== Caenorhabditis elegans DNA polymerase delta subunit 3 (CELE_R04F11.3) ==

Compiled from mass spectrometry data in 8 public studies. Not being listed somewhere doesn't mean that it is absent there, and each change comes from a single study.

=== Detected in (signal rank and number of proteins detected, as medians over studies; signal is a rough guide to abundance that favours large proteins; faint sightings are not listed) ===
whole organism: rank 2000 of 4500 (3 studies, 1200 to 3200)
young adult: rank 2300 of 5400 (1 study)
whole body: rank 3100 of 5100 (4 studies, 2800 to 3300)

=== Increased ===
whole adult C. elegans worms; day 5 vs day 1 of adulthood, wild type: 3.9x (n=4)
whole adult C. elegans worms; day 15 vs day 1 of adulthood, wild type: 2.3x (n=4)